# Inhibitor of growth protein 5 (ING5) in Homo sapiens

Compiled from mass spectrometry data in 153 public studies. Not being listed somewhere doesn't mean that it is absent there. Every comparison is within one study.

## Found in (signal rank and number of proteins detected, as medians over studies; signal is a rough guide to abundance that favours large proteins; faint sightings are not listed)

- soleus muscle [#390 of 5800 (1 study)]
- IMR-90 cells [#2200 of 7500 (1 study)]
- OV231 cells [#2400 of 7200 (1 study)]
- HMC3 cells [#2700 of 8100 (2 studies, 2000 to 3300)]
- BeWo b30 cells [#2000 of 4000 (1 study)]
- Kasumi-1 cells [#1800 of 3000 (1 study)]
- PEO1 cells [#2800 of 6300 (1 study)]
- induced pluripotent stem cells [#3100 of 7600 (4 studies, 2500 to 4100)]
- NALM-6 cells [#3200 of 8100 (1 study)]
- SEM cells [#3300 of 8100 (1 study)]
- pancreatic cancer cells [#2300 of 4000 (1 study)]
- T-ALL cells [#3200 of 7500 (1 study)]
- RC-K8 cells [#3500 of 7800 (1 study)]
- stem cell-derived cerebral organoids [#2900 of 5600 (1 study)]
- embryoid bodies [#3400 of 7200 (1 study)]
- MCF-7 cells [#3500 of 7300 (3 studies, 2900 to 4500)]
- AML cells [#3200 of 6000 (1 study)]
- neural progenitor cells [#3600 of 7300 (3 studies, 2200 to 4300)]
- OVCAR-3 cells [#3600 of 7300 (1 study)]
- lymphoma cell lines [#4100 of 9100 (1 study)]
- T-REx-293 cells [#4100 of 8900 (1 study)]
- HEK293T cells [#3600 of 6800 (10 studies, middle half 3300 to 4100)]
- 22Rv1 cells [#3400 of 6100 (2 studies, 2800 to 4100)]
- NCI-H929 cells [#4200 of 8500 (1 study)]
- HEK293T cells (Homo sapiens with Severe acute respiratory syndrome coronavirus 2) [#3400 of 5200 (1 study)]
- MM.1S cells [#3200 of 4600 (1 study)]
- double-positive cells [#3600 of 5800 (1 study)]
- JJN-3 cells [#4500 of 8400 (1 study)]
- A549 cells [#4200 of 7400 (2 studies, 3700 to 4700)]
- Jurkat cells [#4000 of 6700 (4 studies, 2700 to 4600)]
- U2OS cells [#4100 of 7200 (2 studies, 4100 to 4200)]
- iPSC-derived cardiomyocytes [#5100 of 11000 (1 study)]
- RKO cells [#4000 of 6500 (2 studies, 3100 to 4800)]
- Huh7 cells [#4300 of 7600 (3 studies, 4200 to 5900)]
- BE(2)-C cells [#4300 of 7400 (1 study)]
- neurons [#3800 of 5800 (1 study)]
- peripheral blood AML blasts [#3700 of 5500 (1 study)]
- memory T cells [#3800 of 5500 (1 study)]
- THP-1 cells [#4000 of 6200 (3 studies, 3800 to 4100)]
- MDA-MB-231 cells [#4100 of 6400 (5 studies, 3500 to 6400)]
- K562 cells [#4300 of 7000 (8 studies, middle half 4100 to 4500)]
- K029A cells [#4200 of 6600 (1 study)]
- RS4;11 cells [#4000 of 5800 (1 study)]
- HEK293 cells [#4500 of 7500 (11 studies, middle half 4200 to 5600)]
- mobilized peripheral blood CD34+ cells [#4800 of 8300 (1 study)]
- HCT116 cells [#4500 of 7500 (4 studies, 3300 to 6300)]
- HAP1 cells [#4500 of 7400 (6 studies, 3400 to 4800)]
- SW620 cells [#4500 of 7200 (1 study)]
- Flp-In 293 cells [#4700 of 7700 (1 study)]
- Huh7 cells (Homo sapiens with Severe acute respiratory syndrome coronavirus 2) [#4700 of 7600 (1 study)]
- N/TERT-1 keratinocytes [#4400 of 6900 (1 study)]
- SK-MEL-28 cells [#5600 of 11000 (1 study)]
- HT-29 cells [#4700 of 7500 (3 studies, 4600 to 5700)]
- TIG-3 cells [#4400 of 6700 (1 study)]
- trophectoderm-like cells [#5100 of 8600 (1 study)]
- 293T cells [#4800 of 7600 (1 study)]
- cancer cell lines [#4700 of 7300 (1 study)]
- SU.86.86 cells [#4900 of 7900 (1 study)]
- SH-SY5Y cells [#4800 of 7500 (3 studies, 4200 to 5400)]
- PANC-1 cells [#4900 of 7800 (1 study)]
- 293T cells (Homo sapiens with Severe acute respiratory syndrome coronavirus 2) [#4800 of 7600 (1 study)]
- hESC-derived organoids [#4800 of 7200 (1 study)]
- Huh7 cells (Homo sapiens with MERS coronavirus) [#4800 of 6900 (1 study)]
- leukemic stem/progenitor cells [#5100 of 7800 (1 study)]
- LM2 cells [#4900 of 7100 (1 study)]
- fibroblasts [#5000 of 7600 (1 study)]
- HMy2.C1R cells [#5100 of 7700 (1 study)]
- MIA PaCa-2 cells [#5000 of 7300 (2 studies, 4100 to 5800)]
- MCF7 and T47D cells [#5100 of 7400 (1 study)]
- HT-1080 cells [#5600 of 8900 (1 study)]
- cultured cancer cells [#5500 of 8300 (1 study)]
- CD4+ T cells [#5300 of 7700 (1 study)]
- PSN1 cells [#5800 of 8900 (1 study)]
- D283 Med cells [#6100 of 9600 (1 study)]
- HepG2 cells [#5700 of 8200 (3 studies, 4000 to 5700)]
- Merkel cell carcinoma xenograft tumor (Homo sapiens with Mus musculus) [#6500 of 11000 (1 study)]
- SNU-C5 cells (Homo sapiens with Escherichia coli) [#6000 of 9100 (1 study)]
- prostate cancer cells [#6300 of 9600 (1 study)]
- 1321N1 cells [#6700 of 11000 (1 study)]
- LS180 cells [#7400 of 11000 (1 study)]

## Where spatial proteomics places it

- chromatin [U2OS cells, A549 cells]
- nucleus [NCI-H2009 cells, NCI-H727 cells, HEK293 cells]
- nucleus, including speckles [HCC827 cells, MCF7 cells, U251 cells]

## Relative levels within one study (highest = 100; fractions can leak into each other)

- bone cancer cell lines 100, haematopoietic and lymphoid cancer cell lines 89, endometrium cancer cell lines 71, esophagus cancer cell lines 62, down to thyroid cancer cells 25
- MCF7 cells 100, LCC2 cells 99, HCC1569 cells 96, SK-BR-3 cells 85, down to HCC1937 cells 47
- MCF7 cells 100, CAL-51 cells 99, BT-20 cells 88, HCC1143 cells 73, down to T47D cells 52
- embryoid bodies 100, induced pluripotent stem cells 93, foreskin fibroblasts 32
- induced pluripotent stem cells 100, iPSC-derived endothelial cells 10, HUVEC 8
- Jurkat cells 100, HEK293T cells 84, CAL-33 cells 46, SK-N-AS cells 33
- fractions of neural stem cells: nucleus 100, whole 24, cytosol 11

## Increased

- 1 µM Compound X (18 h) vs DMSO vehicle, in primary human intrahepatic cholangiocytes grown in culture: 2x (n=3)
- 3 µM Compound X (18 h) vs DMSO vehicle, in primary human intrahepatic cholangiocytes grown in culture: 1.9x (n=3)
- chronic heat stress 39 °C for 1 day vs 37 °C, wild type, in human HEK293T cells: 1.8x (n=3)
- iPSC 201B7 vs parental dermal fibroblasts, in human induced pluripotent stem cells 201B7 vs human dermal fibroblasts HDF1388 in culture: 3.3x (n=3)
- day 7 of differentiation vs day 0 iPSCs, in human Ff-I01 iPSCs differentiated into hepatocyte-like cells in 2D culture: 3.9x (n=3)
- day 9 of differentiation vs day 0 iPSCs, in human Ff-I01 iPSCs differentiated into hepatocyte-like cells in 2D culture: 3x (n=3)
- day 11 of differentiation vs day 0 iPSCs, in human Ff-I01 iPSCs differentiated into hepatocyte-like cells in 2D culture: 2.3x (n=3)
- day 13 of differentiation vs day 0 iPSCs, in human Ff-I01 iPSCs differentiated into hepatocyte-like cells in 2D culture: 1.7x (n=3)
- VZV infection (30 h) vs uninfected, in human SK-N-BE2 neuroblastoma cells: quantified only in VZV 30 h (n=4)

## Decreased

- 6 Gy irradiation (48 h) vs untreated, in PBRM1 knockout cells, in human 1BR3-hTERT immortalized fibroblasts: 2.1x (n=2)
- gefitinib (48 h) vs untreated, both with control siRNA, in human A431 epidermoid carcinoma cells: 1.6x (n=3)
- EBV infection (4 days) vs uninfected, in primary B cells isolated from human peripheral blood and cultured: 1.4x (n=3)
- EBV infection (7 days) vs uninfected, in primary B cells isolated from human peripheral blood and cultured: 1.5x (n=3)
- EBV infection (14 days) vs uninfected, in primary B cells isolated from human peripheral blood and cultured: 1.9x (n=3)
- EBV infection (28 days) vs uninfected, in primary B cells isolated from human peripheral blood and cultured: 2.2x (n=3)
- covalent PIN1 inhibitor CL41 vs DMSO, in cultured human cells: 1.4x (n=2)
- covalent PIN1 inhibitor CL71 vs DMSO, in cultured human cells: 1.5x (n=2)
- 14 days of differentiation (PBS) vs undifferentiated, in human neural stem cells differentiated in culture for 14 days vs human neural stem cells in culture: 3x (n=3)
- polychromatophilic stage vs late basophilic stage, in FACS-sorted erythroid cells from in vitro differentiation of human CD34+ hematopoietic stem and progenitor cells: 1.7x (n=4)
- chronic heat stress 39 °C for 4 days vs 37 °C, Hsp90β knockout, in human HEK293T cells: 1.7x (n=3)
- FOXRED1 knockout vs wild type, in human HEK293T cells: 2x (n=3)
- venetoclax-azacitidine resistant subline vs parental, in human HL-60 acute myeloid leukemia cells: 1.6x (n=4)
- replicative senescent vs proliferative, in NP-40-insoluble fraction of human IMR90 lung fibroblasts: 1.6x (n=4)
- replicative senescent vs proliferative, in total lysate of human IMR90 lung fibroblasts: quantified only in Proliferative (n=4)
- Inflachromene (5 days) vs untreated, in proliferative early-passage human IMR90 lung fibroblasts: 1.8x (n=3)
- serum starvation (0.01% FBS, 1 day) vs complete medium, in proliferative early-passage human IMR90 lung fibroblasts: 1.6x (n=3)
- replicative senescence vs proliferative cells, in human IMR90 lung fibroblasts: 1.9x (n=4)
- day 14 of neuronal induction vs undifferentiated iPSCs, in human iPSC-derived cells carrying doxycycline-inducible NGN2, cultured feeder-free: 3.1x (n=3)
- iPSC-derived endothelial cells (day 21) vs undifferentiated iPSCs, in human iPSC-derived endothelial cells vs human induced pluripotent stem cells: 9.5x (n=3)
- day 17 of differentiation vs day 0, in human induced pluripotent stem cells differentiated into keratinocytes in culture: 5.3x (n=5)
- day 21 of differentiation vs day 0 iPSCs, in human Ff-I01 iPSCs differentiated into hepatocyte-like cells in 2D culture: 2.3x (n=3)
- chronic BRAF-inhibitor resistant vs parental, both DMSO-treated, in human K029A melanoma cells: 1.4x (n=3)
- palbociclib (7 days) vs DMSO, in serum-containing medium, in human MDA-MB-231 breast cancer cells: 4.5x (n=2)
- palbociclib (7 days) vs DMSO, serum-free medium for the last 24 h, in human MDA-MB-231 breast cancer cells: 3.2x (n=3)
- day 3 vs day 0 of neuronal induction, 2D culture, in human ReNcell neural stem cells differentiated into neurons: 1.6x (n=2)
- day 8 vs day 0 of neuronal induction, 2D culture, in human ReNcell neural stem cells differentiated into neurons: 2.2x (n=2)
- day 18 vs day 0 of neuronal induction, 2D culture, in human ReNcell neural stem cells differentiated into neurons: 2.8x (n=2)
- day 18 vs day 0 of neuronal induction, 3D culture, in human ReNcell neural stem cells differentiated into neurons: 1.7x (n=2)
- differentiation for 10 days vs undifferentiated, wild type, in human SH-SY5Y neuroblastoma cells: 1.9x (n=3)
- Nutlin-3a (24 h) vs DMSO, in parental cells, in human U2OS osteosarcoma cells: 1.7x (n=10)
- Nutlin-3a (24 h) vs DMSO, in RFX7 knock-out cells, in human U2OS osteosarcoma cells: 2.1x (n=10)

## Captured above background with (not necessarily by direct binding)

- SpCas9-Flag pull-down vs negative control pull-down, in anti-FLAG pull-downs from human DU145 cells: quantified only in SpCas9-Flag (n=3)
- guanidine-extracted ECM-enriched fraction vs tissue lysis buffer soluble fraction, in engineered vascular tissues (fibrin-based 3D hydrogels) from primary human aortic smooth muscle cells, deglycosylated: 5x (n=7)
- CPOX-HA pull-down vs mock, in anti-HA pull-downs from human HEK293 cells: quantified only in CPOX-HA (n=4)
- GlcNAz labeling vs no GlcNAz, in GlcNAz click-chemistry pull-downs from human HEK293T cells: 4.6x (n=3)
- H3K9me3-targeted ProtA-Turbo vs IgG-targeted control, in streptavidin pull-downs after antibody-targeted ProtA-Turbo biotinylation in human U937 cells: quantified only in H3K9me3 targeted (n=3)

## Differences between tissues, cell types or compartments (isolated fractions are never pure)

- nucleus vs cytosol, resting cells, in Homo sapiens CD4+ T cells: 14x higher (n=3)
- fibroblasts vs iPSCs, in Homo sapiens: 2.9x lower (n=3)
- nuclear fraction vs cytoplasmic fraction, in Homo sapiens HEK293F cells: quantified only in nucleus input (n=4)
- HT-29 cells vs iPSCs, in Homo sapiens: 1.7x lower (n=3)
- HUVECs vs iPSCs, in Homo sapiens: 12x lower (n=3)
- nucleus vs whole cell input, in human neural stem cells: 3.6x higher (n=4)
- nucleus vs cytosol, in human neural stem cells: 8.6x higher (n=4)
- hSYN1::dTomato+ neurons vs SOX2::EGFP+ progenitors at day 120, in Homo sapiens: 1.7x lower (n=3)
- PC3 vs 22RV1 cells, both vehicle controls in full medium, in Homo sapiens: 2.2x lower (n=2)
- RKO cells vs iPSCs, in Homo sapiens: 1.9x lower (n=3)

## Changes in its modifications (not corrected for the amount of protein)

- K154 acetylation (Q8WYH8): KANSL2 knockout vs wild type, in human JJN3 multiple myeloma cells: 1.5x higher (n=4)
- S118 phosphorylation (Q8WYH8): 10% serum (10 min) vs untreated, in human ML-1 cells: 10x lower (n=4)
- S118 phosphorylation (Q8WYH8): 4 days vs 0 min of differentiation, in human pluripotent stem cells differentiating into cerebral organoids: 1.4x lower (n=4)
- S118 phosphorylation (Q8WYH8): 8 days vs 0 min of differentiation, in human pluripotent stem cells differentiating into cerebral organoids: 1.6x lower (n=4)
- S148 phosphorylation (Q8WYH8): MRTX1257 (72 h) vs DMSO, in human NCI-H358 lung cancer cells: 1.6x lower (n=4)
- S148 phosphorylation (Q8WYH8): activation for 6 h vs unstimulated, in human Jurkat T cells: 2.2x higher (n=3)
- S148 phosphorylation (Q8WYH8): cisplatin for 24 h vs untreated, V5-CT45 cells, in human OVCAR5 ovarian cancer cells: 4.8x lower (n=4)
- T147 phosphorylation (Q8WYH8): 30 min anti-IgM stimulation vs unstimulated, both with DMSO solvent, in human BL-2 Burkitt lymphoma cells: 1.3x higher (n=2)
- T152 phosphorylation (Q8WYH8): 30 min anti-IgM stimulation vs unstimulated, both with DMSO solvent, in human BL-2 Burkitt lymphoma cells: 1.4x lower (n=2)
- T152 phosphorylation (Q8WYH8): MRTX1257 (24 h) vs DMSO, in human NCI-H358 lung cancer cells: 1.5x lower (n=4)
- T152 phosphorylation (Q8WYH8): activation for 6 h vs unstimulated, in human Jurkat T cells: 1.8x higher (n=3)
- T152 phosphorylation (Q8WYH8): MRTX1257 (24 h) vs DMSO, in human MIA PaCa-2 pancreatic cancer cells: 2.5x lower (n=4)
- T152 phosphorylation (Q8WYH8): copanlisib plus subasumstat (24 h) vs vehicle control (24 h), in human pancreatic ductal adenocarcinoma cells: 2.9x lower (n=3)
- T152 phosphorylation (Q8WYH8): DYRK1A(WT)-SFB overexpression vs parental, in human RPE-1 retinal pigment epithelial cells: 4x lower (n=4)
- T152 phosphorylation (Q8WYH8): kinase-dead DYRK1A(K188R)-SFB vs wild-type DYRK1A-SFB overexpression, in human RPE-1 retinal pigment epithelial cells: 4x higher (n=4)
- T152 phosphorylation (Q8WYH8): 8 days vs 0 min of differentiation, in human pluripotent stem cells differentiating into cerebral organoids: 1.6x lower (n=4)
- T152 phosphorylation (Q8WYH8): MRTX1257 (24 h) vs DMSO, in human SW837 colorectal cancer cells: 1.4x lower (n=4)